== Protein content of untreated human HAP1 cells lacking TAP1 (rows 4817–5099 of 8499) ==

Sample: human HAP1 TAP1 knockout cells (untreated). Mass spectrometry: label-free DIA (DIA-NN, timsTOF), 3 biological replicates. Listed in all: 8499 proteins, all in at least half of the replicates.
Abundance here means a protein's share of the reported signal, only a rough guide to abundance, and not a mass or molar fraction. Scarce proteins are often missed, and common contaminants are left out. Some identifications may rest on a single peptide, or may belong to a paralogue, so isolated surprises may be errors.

4817. PDP1 – [Pyruvate dehydrogenase [acetyl-transferring]]-phosphatase 1, mitochondrial	33 ppm
4818. LRRFIP2 – Leucine-rich repeat flightless-interacting protein 2	33 ppm
4819. TBCEL – Tubulin-specific chaperone cofactor E-like protein	33 ppm
4820. RAD51C – DNA repair protein RAD51 homolog 3	33 ppm
4821. LRRC20 – Leucine-rich repeat-containing protein 20	33 ppm
4822. RRN3 – RNA polymerase I-specific transcription initiation factor RRN3	33 ppm
4823. KBTBD6 – Kelch repeat and BTB domain-containing protein 6	33 ppm
4824. TBK1 – Serine/threonine-protein kinase TBK1	33 ppm
4825. DECR2 – Peroxisomal 2,4-dienoyl-CoA reductase [(3E)-enoyl-CoA-producing]	33 ppm
4826. ATP9A – Probable phospholipid-transporting ATPase IIA	33 ppm
4827. HMOX1 – Heme oxygenase 1	33 ppm
4828. AGRN – Agrin	33 ppm
4829. HOXC8 – Homeobox protein Hox-C8	33 ppm
4830. UQCC2 – Ubiquinol-cytochrome c reductase complex assembly factor 2	33 ppm
4831. PEX3 – Peroxisomal biogenesis factor 3	33 ppm
4832. MRPL30 – Large ribosomal subunit protein uL30m	33 ppm
4833. NUDT8 – Mitochondrial coenzyme A diphosphatase NUDT8	33 ppm
4834. DSN1 – Kinetochore-associated protein DSN1 homolog	33 ppm
4835. MRPL27 – Large ribosomal subunit protein bL27m	33 ppm
4836. IFT74 – Intraflagellar transport protein 74 homolog	33 ppm
4837. PDPK1 – 3-phosphoinositide-dependent protein kinase 1	33 ppm
4838. BST2 – Bone marrow stromal antigen 2	33 ppm
4839. CBL – E3 ubiquitin-protein ligase CBL	33 ppm
4840. CDK11A – Cyclin-dependent kinase 11A	33 ppm
4841. MCFD2 – Multiple coagulation factor deficiency protein 2	33 ppm
4842. ATP6V0A2 – V-type proton ATPase 116 kDa subunit a 2	33 ppm
4843. CDCA3 – Cell division cycle-associated protein 3	33 ppm
4844. TOR1A – Torsin-1A	33 ppm
4845. CABIN1 – Calcineurin-binding protein cabin-1	33 ppm
4846. NDUFA7 – NADH dehydrogenase [ubiquinone] 1 alpha subcomplex subunit 7	33 ppm
4847. CACTIN – Splicing factor Cactin	33 ppm
4848. TMEM38B – Trimeric intracellular cation channel type B	33 ppm
4849. ATE1 – Arginyl-tRNA--protein transferase 1	33 ppm
4850. ZCRB1 – Zinc finger CCHC-type and RNA-binding motif-containing protein 1	33 ppm
4851. WDR7 – WD repeat-containing protein 7	33 ppm
4852. GSTZ1 – Maleylacetoacetate isomerase	33 ppm
4853. ARL5B – ADP-ribosylation factor-like protein 5B	33 ppm
4854. RNF25 – E3 ubiquitin-protein ligase RNF25	33 ppm
4855. JMY – Junction-mediating and -regulatory protein	33 ppm
4856. MRPL43 – Large ribosomal subunit protein mL43	33 ppm
4857. CBX2 – Chromobox protein homolog 2	33 ppm
4858. BOD1 – Biorientation of chromosomes in cell division protein 1	33 ppm
4859. STX18 – Syntaxin-18	33 ppm
4860. RAB28 – Ras-related protein Rab-28	33 ppm
4861. TBPL1 – TATA box-binding protein-like 1	33 ppm
4862. CFAP58 – Cilia- and flagella-associated protein 58	33 ppm
4863. SESTD1 – SEC14 domain and spectrin repeat-containing protein 1	33 ppm
4864. QRSL1 – Glutamyl-tRNA(Gln) amidotransferase subunit A, mitochondrial	33 ppm
4865. NEDD1 – Protein NEDD1	33 ppm
4866. ABCB1 – ATP-dependent translocase ABCB1	33 ppm
4867. TXNDC15 – Thioredoxin domain-containing protein 15	33 ppm
4868. OXSM – 3-oxoacyl-[acyl-carrier-protein] synthase, mitochondrial	33 ppm
4869. SLC35F6 – Solute carrier family 35 member F6	33 ppm
4870. FANCL – E3 ubiquitin-protein ligase FANCL	33 ppm
4871. TAPBP – Tapasin	33 ppm
4872. AKAP10 – A-kinase anchor protein 10, mitochondrial	33 ppm
4873. ATG4B – Cysteine protease ATG4B	33 ppm
4874. ATG9A – Autophagy-related protein 9A	33 ppm
4875. NF2 – Merlin	33 ppm
4876. EXTL3 – Exostosin-like 3	33 ppm
4877. ATG101 – Autophagy-related protein 101	33 ppm
4878. LENG8 – Leukocyte receptor cluster member 8	33 ppm
4879. PPP3CB – Serine/threonine-protein phosphatase 2B catalytic subunit beta isoform	33 ppm
4880. TAF5 – Transcription initiation factor TFIID subunit 5	33 ppm
4881. NCOR2 – Nuclear receptor corepressor 2	33 ppm
4882. DHX32 – Putative pre-mRNA-splicing factor ATP-dependent RNA helicase DHX32	33 ppm
4883. CDC42EP4 – Cdc42 effector protein 4	33 ppm
4884. MICAL1 – [F-actin]-monooxygenase MICAL1	33 ppm
4885. DNMBP – Dynamin-binding protein	33 ppm
4886. UVRAG – UV radiation resistance-associated gene protein	33 ppm
4887. FHL3 – Four and a half LIM domains protein 3	33 ppm
4888. PIAS2 – E3 SUMO-protein ligase PIAS2	32 ppm
4889. ADH7 – All-trans-retinol dehydrogenase [NAD(+)] ADH7	32 ppm
4890. TTF1 – Transcription termination factor 1	32 ppm
4891. SETMAR – Histone-lysine N-methyltransferase SETMAR	32 ppm
4892. MASTL – Serine/threonine-protein kinase greatwall	32 ppm
4893. OTUD5 – OTU domain-containing protein 5	32 ppm
4894. EFHD1 – EF-hand domain-containing protein D1	32 ppm
4895. BTBD2 – BTB/POZ domain-containing protein 2	32 ppm
4896. TUBGCP4 – Gamma-tubulin complex component 4	32 ppm
4897. AURKAIP1 – Small ribosomal subunit protein mS38	32 ppm
4898. RALB – Ras-related protein Ral-B	32 ppm
4899. OS9 – Protein OS-9	32 ppm
4900. MRC2 – C-type mannose receptor 2	32 ppm
4901. SGF29 – SAGA-associated factor 29	32 ppm
4902. PEX11B – Peroxisomal membrane protein 11B	32 ppm
4903. DMXL1 – DmX-like protein 1	32 ppm
4904. PBX1 – Pre-B-cell leukemia transcription factor 1	32 ppm
4905. OSBPL6 – Oxysterol-binding protein-related protein 6	32 ppm
4906. MAN1A1 – Mannosyl-oligosaccharide 1,2-alpha-mannosidase IA	32 ppm
4907. SIRT3 – NAD-dependent protein deacetylase sirtuin-3, mitochondrial	32 ppm
4908. DPYSL3 – Dihydropyrimidinase-related protein 3	32 ppm
4909. DFFB – DNA fragmentation factor subunit beta	32 ppm
4910. TPPP3 – Tubulin polymerization-promoting protein family member 3	32 ppm
4911. ELMO2 – Engulfment and cell motility protein 2	32 ppm
4912. PRKCZ – Protein kinase C zeta type	32 ppm
4913. DDX11 – ATP-dependent DNA helicase DDX11	32 ppm
4914. TMEM65 – Transmembrane protein 65	32 ppm
4915. SLC30A9 – Proton-coupled zinc antiporter SLC30A9, mitochondrial	32 ppm
4916. MAST2 – Microtubule-associated serine/threonine-protein kinase 2	32 ppm
4917. STX8 – Syntaxin-8	32 ppm
4918. COMMD8 – COMM domain-containing protein 8	32 ppm
4919. PRUNE1 – Exopolyphosphatase PRUNE1	32 ppm
4920. SP1 – Transcription factor Sp1	32 ppm
4921. FAM8A1 – Protein FAM8A1	32 ppm
4922. ABHD11 – sn-1-specific diacylglycerol lipase ABHD11	32 ppm
4923. NFRKB – Nuclear factor related to kappa-B-binding protein	32 ppm
4924. PI4K2A – Phosphatidylinositol 4-kinase type 2-alpha	32 ppm
4925. FTSJ1 – tRNA (cytidine(32)/guanosine(34)-2'-O)-methyltransferase	32 ppm
4926. FSTL1 – Follistatin-related protein 1	32 ppm
4927. CNOT10 – CCR4-NOT transcription complex subunit 10	32 ppm
4928. SVIL – Supervillin	32 ppm
4929. USP32 – Ubiquitin carboxyl-terminal hydrolase 32	32 ppm
4930. HDAC3 – Histone deacetylase 3	32 ppm
4931. STK38 – Serine/threonine-protein kinase 38	32 ppm
4932. TSEN15 – tRNA-splicing endonuclease subunit Sen15	32 ppm
4933. ELOA3DP – Elongin-A3 member D	32 ppm
4934. TLE5 – TLE family member 5	32 ppm
4935. ZCCHC3 – Zinc finger CCHC domain-containing protein 3	32 ppm
4936. TSEN54 – tRNA-splicing endonuclease subunit Sen54	32 ppm
4937. SEZ6L2 – Seizure 6-like protein 2	32 ppm
4938. RWDD1 – RWD domain-containing protein 1	32 ppm
4939. RXRB – Retinoic acid receptor RXR-beta	32 ppm
4940. CAMK1D – Calcium/calmodulin-dependent protein kinase type 1D	32 ppm
4941. SPAST – Spastin	32 ppm
4942. AMDHD2 – N-acetylglucosamine-6-phosphate deacetylase	32 ppm
4943. ZC3H7A – Zinc finger CCCH domain-containing protein 7A	32 ppm
4944. CYTH3 – Cytohesin-3	32 ppm
4945. ANKRD28 – Serine/threonine-protein phosphatase 6 regulatory ankyrin repeat subunit A	32 ppm
4946. RNF169 – E3 ubiquitin-protein ligase RNF169	32 ppm
4947. FASTKD3 – FAST kinase domain-containing protein 3, mitochondrial	32 ppm
4948. CCDC88C – Protein Daple	32 ppm
4949. CAMSAP1 – Calmodulin-regulated spectrin-associated protein 1	32 ppm
4950. ATP1A3 – Sodium/potassium-transporting ATPase subunit alpha-3	32 ppm
4951. ID1 – DNA-binding protein inhibitor ID-1	32 ppm
4952. MAP4K5 – Mitogen-activated protein kinase kinase kinase kinase 5	32 ppm
4953. CDAN1 – Codanin-1	32 ppm
4954. MTRR – Methionine synthase reductase	32 ppm
4955. INF2 – Inverted formin-2	32 ppm
4956. SLC12A9 – Solute carrier family 12 member 9	32 ppm
4957. WDR54 – WD repeat-containing protein 54	32 ppm
4958. KRTCAP2 – Dolichyl-diphosphooligosaccharide--protein glycosyltransferase subunit KCP2	32 ppm
4959. LMF2 – Lipase maturation factor 2	32 ppm
4960. NKAP – NF-kappa-B-activating protein	32 ppm
4961. CNNM4 – Metal transporter CNNM4	32 ppm
4962. C1orf198 – Uncharacterized protein C1orf198	32 ppm
4963. LATS1 – Serine/threonine-protein kinase LATS1	32 ppm
4964. BARD1 – BRCA1-associated RING domain protein 1	32 ppm
4965. RICTOR – Rapamycin-insensitive companion of mTOR	32 ppm
4966. KIDINS220 – Kinase D-interacting substrate of 220 kDa	32 ppm
4967. FAT1 – Protocadherin Fat 1	32 ppm
4968. ARHGEF17 – Rho guanine nucleotide exchange factor 17	32 ppm
4969. USP1 – Ubiquitin carboxyl-terminal hydrolase 1	32 ppm
4970. MITD1 – MIT domain-containing protein 1	32 ppm
4971. YAF2 – YY1-associated factor 2	32 ppm
4972. TYW5 – tRNA wybutosine-synthesizing protein 5	32 ppm
4973. SURF2 – Surfeit locus protein 2	32 ppm
4974. MAPKAPK3 – MAP kinase-activated protein kinase 3	31 ppm
4975. DNTTIP1 – Deoxynucleotidyltransferase terminal-interacting protein 1	31 ppm
4976. VAV2 – Guanine nucleotide exchange factor VAV2	31 ppm
4977. EHBP1 – EH domain-binding protein 1	31 ppm
4978. ZNF768 – Zinc finger protein 768	31 ppm
4979. HMBOX1 – Homeobox-containing protein 1	31 ppm
4980. NAPRT – Nicotinate phosphoribosyltransferase	31 ppm
4981. ARMH3 – Armadillo-like helical domain-containing protein 3	31 ppm
4982. CYBC1 – Cytochrome b-245 chaperone 1	31 ppm
4983. REEP6 – Receptor expression-enhancing protein 6	31 ppm
4984. USP36 – Ubiquitin carboxyl-terminal hydrolase 36	31 ppm
4985. GPATCH8 – G patch domain-containing protein 8	31 ppm
4986. ZHX2 – Zinc fingers and homeoboxes protein 2	31 ppm
4987. MECR – Enoyl-[acyl-carrier-protein] reductase, mitochondrial	31 ppm
4988. PXN – Paxillin	31 ppm
4989. TM9SF1 – Transmembrane 9 superfamily member 1	31 ppm
4990. ISG20L2 – Interferon-stimulated 20 kDa exonuclease-like 2	31 ppm
4991. P3H3 – Prolyl 3-hydroxylase 3	31 ppm
4992. DSTYK – Dual serine/threonine and tyrosine protein kinase	31 ppm
4993. NUDT4B – Diphosphoinositol polyphosphate phosphohydrolase NUDT4B	31 ppm
4994. GLIPR2 – Golgi-associated plant pathogenesis-related protein 1	31 ppm
4995. TMSB15A/TMSB15B – Thymosin beta-15A	31 ppm
4996. SUPT7L – STAGA complex 65 subunit gamma	31 ppm
4997. MED25 – Mediator of RNA polymerase II transcription subunit 25	31 ppm
4998. ZNF346 – Zinc finger protein 346	31 ppm
4999. COMMD3 – COMM domain-containing protein 3	31 ppm
5000. GTF2H4 – General transcription factor IIH subunit 4	31 ppm
5001. ALG6 – Dolichyl pyrophosphate Man9GlcNAc2 alpha-1,3-glucosyltransferase	31 ppm
5002. WIPI2 – WD repeat domain phosphoinositide-interacting protein 2	31 ppm
5003. TEX30 – Testis-expressed protein 30	31 ppm
5004. ANPEP – Aminopeptidase N	31 ppm
5005. INO80E – INO80 complex subunit E	31 ppm
5006. ZNF48 – Zinc finger protein 48	31 ppm
5007. PABIR2 – PABIR family member 2	31 ppm
5008. ALMS1 – Centrosome-associated protein ALMS1	31 ppm
5009. CENPC – Centromere protein C	31 ppm
5010. FIGNL1 – Fidgetin-like protein 1	31 ppm
5011. STARD3NL – STARD3 N-terminal-like protein	31 ppm
5012. POLG2 – DNA polymerase subunit gamma-2	31 ppm
5013. GLCE – D-glucuronyl C5-epimerase	31 ppm
5014. FSAF1 – 40S small subunit processome assembly factor 1	31 ppm
5015. NEU1 – Sialidase-1	31 ppm
5016. BID – BH3-interacting domain death agonist	31 ppm
5017. CIAO3 – Cytosolic iron-sulfur assembly component 3	31 ppm
5018. ICE2 – Little elongation complex subunit 2	31 ppm
5019. EXO1 – Exonuclease 1	31 ppm
5020. TFDP1 – Transcription factor Dp-1	31 ppm
5021. MED22 – Mediator of RNA polymerase II transcription subunit 22	31 ppm
5022. UGGT2 – UDP-glucose:glycoprotein glucosyltransferase 2	31 ppm
5023. FYCO1 – FYVE and coiled-coil domain-containing protein 1	31 ppm
5024. WDCP – WD repeat and coiled-coil-containing protein	31 ppm
5025. SRA1 – Steroid receptor RNA activator 1	31 ppm
5026. OTUD4 – OTU domain-containing protein 4	31 ppm
5027. CHODL – Chondrolectin	31 ppm
5028. CTSA – Lysosomal protective protein	31 ppm
5029. DGKA – Diacylglycerol kinase alpha	31 ppm
5030. RMC1 – Regulator of MON1-CCZ1 complex	31 ppm
5031. LAMTOR3 – Ragulator complex protein LAMTOR3	31 ppm
5032. SCARF2 – Scavenger receptor class F member 2	31 ppm
5033. DDHD1 – Phospholipase DDHD1	31 ppm
5034. SMARCD3 – SWI/SNF-related matrix-associated actin-dependent regulator of chromatin subfamily D member 3	31 ppm
5035. CTSF – Cathepsin F	31 ppm
5036. RPS19BP1 – Active regulator of SIRT1	31 ppm
5037. CKAP2L – Cytoskeleton-associated protein 2-like	31 ppm
5038. STK3 – Serine/threonine-protein kinase 3	31 ppm
5039. GMPR – GMP reductase 1	31 ppm
5040. JADE3 – Protein Jade-3	31 ppm
5041. NCKIPSD – NCK-interacting protein with SH3 domain	31 ppm
5042. WDR45 – WD repeat domain phosphoinositide-interacting protein 4	31 ppm
5043. USP34 – Ubiquitin carboxyl-terminal hydrolase 34	31 ppm
5044. INTS10 – Integrator complex subunit 10	31 ppm
5045. SLC19A1 – Reduced folate transporter	31 ppm
5046. TNRC6B – Trinucleotide repeat-containing gene 6B protein	31 ppm
5047. TCEAL3 – Transcription elongation factor A protein-like 3	31 ppm
5048. GPAT3 – Glycerol-3-phosphate acyltransferase 3	31 ppm
5049. PI4KB – Phosphatidylinositol 4-kinase beta	31 ppm
5050. SIRT6 – NAD-dependent protein deacylase sirtuin-6	31 ppm
5051. POMGNT1 – Protein O-linked-mannose beta-1,2-N-acetylglucosaminyltransferase 1	31 ppm
5052. ABCD1 – ATP-binding cassette sub-family D member 1	30 ppm
5053. MEX3A – RNA-binding protein MEX3A	30 ppm
5054. MFSD10 – Major facilitator superfamily domain-containing protein 10	30 ppm
5055. CCDC88A – Girdin	30 ppm
5056. METTL14 – N(6)-adenosine-methyltransferase non-catalytic subunit METTL14	30 ppm
5057. TYMP – Thymidine phosphorylase	30 ppm
5058. ADAM17 – Disintegrin and metalloproteinase domain-containing protein 17	30 ppm
5059. WDR26 – WD repeat-containing protein 26	30 ppm
5060. GXYLT1 – Glucoside xylosyltransferase 1	30 ppm
5061. COL6A2 – Collagen alpha-2(VI) chain	30 ppm
5062. ERVK-24 – Endogenous retrovirus group K member 24 Gag polyprotein	30 ppm
5063. HINT3 – Adenosine 5'-monophosphoramidase HINT3	30 ppm
5064. PTPRS – Receptor-type tyrosine-protein phosphatase S	30 ppm
5065. WBP4 – WW domain-binding protein 4	30 ppm
5066. ZFYVE16 – Zinc finger FYVE domain-containing protein 16	30 ppm
5067. TTL – Tubulin--tyrosine ligase	30 ppm
5068. TRPS1 – Zinc finger transcription factor Trps1	30 ppm
5069. DOK1 – Docking protein 1	30 ppm
5070. KDM5A – Lysine-specific demethylase 5A	30 ppm
5071. COX20 – Cytochrome c oxidase assembly protein COX20, mitochondrial	30 ppm
5072. MEN1 – Menin	30 ppm
5073. BEND3 – BEN domain-containing protein 3	30 ppm
5074. TSC22D1 – TSC22 domain family protein 1	30 ppm
5075. SGSH – N-sulphoglucosamine sulphohydrolase	30 ppm
5076. LDOC1 – Protein LDOC1	30 ppm
5077. WDR55 – WD repeat-containing protein 55	30 ppm
5078. SS18 – Protein SSXT	30 ppm
5079. MAN2C1 – Alpha-mannosidase 2C1	30 ppm
5080. SH3GLB2 – Endophilin-B2	30 ppm
5081. THAP4 – Peroxynitrite isomerase THAP4	30 ppm
5082. POLR2J – DNA-directed RNA polymerase II subunit RPB11-a	30 ppm
5083. VANGL1 – Vang-like protein 1	30 ppm
5084. MPHOSPH6 – M-phase phosphoprotein 6	30 ppm
5085. MIS12 – Protein MIS12 homolog	30 ppm
5086. OSTM1 – Osteopetrosis-associated transmembrane protein 1	30 ppm
5087. EPHB4 – Ephrin type-B receptor 4	30 ppm
5088. STON1 – Stonin-1	30 ppm
5089. GNPDA2 – Glucosamine-6-phosphate deaminase 2	30 ppm
5090. ARID5B – AT-rich interactive domain-containing protein 5B	30 ppm
5091. TMEM68 – DGAT1/2-independent enzyme synthesizing storage lipids	30 ppm
5092. GTPBP8 – GTP-binding protein 8	30 ppm
5093. MCEE – Methylmalonyl-CoA epimerase, mitochondrial	30 ppm
5094. FBXL20 – F-box/LRR-repeat protein 20	30 ppm
5095. KLHL12 – Kelch-like protein 12	30 ppm
5096. DNAJB12 – DnaJ homolog subfamily B member 12	30 ppm
5097. DIPK2A – Divergent protein kinase domain 2A	30 ppm
5098. NMNAT1 – Nicotinamide/nicotinic acid mononucleotide adenylyltransferase 1	30 ppm
5099. DNAJC1 – DnaJ homolog subfamily C member 1	30 ppm